Abcb6, ATP-binding cassette sub-family B member 6, Rattus norvegicus

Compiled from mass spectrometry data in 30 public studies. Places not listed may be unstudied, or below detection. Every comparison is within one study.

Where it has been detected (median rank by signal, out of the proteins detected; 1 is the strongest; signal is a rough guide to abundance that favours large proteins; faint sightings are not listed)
muscle | rank 36 of 1400 (1 study)
skeletal muscle | rank 71 of 1700 (1 study)
submandibular gland | rank 1200 of 4700 (1 study)
testis | rank 1100 of 3000 (4 studies, 230 to 2600)
heart left ventricle | rank 1500 of 3600 (2 studies, 860 to 2200)
kidney | rank 1600 of 4000 (4 studies, 260 to 3300)
cultured neuronal cells | rank 2200 of 6300 (1 study)
heart | rank 2100 of 5500 (4 studies, 180 to 2400)
spinal cord | rank 2100 of 5500 (2 studies, 990 to 3100)
RCS cells | rank 1600 of 3400 (1 study)
neurointermediate lobe of pituitary | rank 2900 of 7400 (2 studies, 2700 to 3100)
cardiomyocytes | rank 2500 of 5500 (1 study)
PC12 cells | rank 2100 of 3600 (1 study)
frontal cortex | rank 3200 of 6700 (1 study)
kidney tubules | rank 3100 of 5900 (1 study)
hippocampus | rank 4000 of 8500 (2 studies, 2800 to 5200)
bone marrow mesenchymal stromal cells | rank 3800 of 7300 (1 study)
atrial cardiomyocytes | rank 3000 of 4400 (1 study)
lung | rank 4000 of 6400 (2 studies, 1300 to 6700)
glomerulus | rank 4000 of 6200 (1 study)
left ventricle | rank 3800 of 5400 (1 study)
left atrium | rank 3900 of 5600 (1 study)
right atrium | rank 4000 of 5700 (1 study)
INS-1E cells | rank 6200 of 10000 (1 study)

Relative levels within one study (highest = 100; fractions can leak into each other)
skeletal muscle 100, testis 2, lung 2, kidney 2

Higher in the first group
cryoapplication spinal cord injury site vs intact (15 h) [spinal cord of adult Sprague-Dawley rats]: 2-fold (n=2)

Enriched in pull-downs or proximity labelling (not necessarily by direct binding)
UV crosslinking vs no UV, after pacSph labelling [streptavidin pull-downs of pacSph-labelled sphingolipid-protein complexes from Sgpl1-knockout rat Ins1E cells]: 3.1-fold (n=4, technical repeats)

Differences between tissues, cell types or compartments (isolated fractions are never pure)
brain vs liver [Rattus norvegicus]: quantified only in brain (n=3)
membrane fraction vs total lysate [Rattus norvegicus INS-1E cells]: 2.2-fold higher (n=3)
nucleus vs total lysate [Rattus norvegicus INS-1E cells]: 1.9-fold higher (n=3)
skeletal muscle vs liver, both fresh frozen [Rattus norvegicus]: 260-fold higher (n=4)
skeletal muscle vs heart [Rattus norvegicus]: 7.5-fold higher (n=8, technical repeats)
testis vs liver, both fresh frozen [Rattus norvegicus]: 8.6-fold higher (n=4)
testis vs kidney [Rattus norvegicus]: 1.6-fold higher (n=4)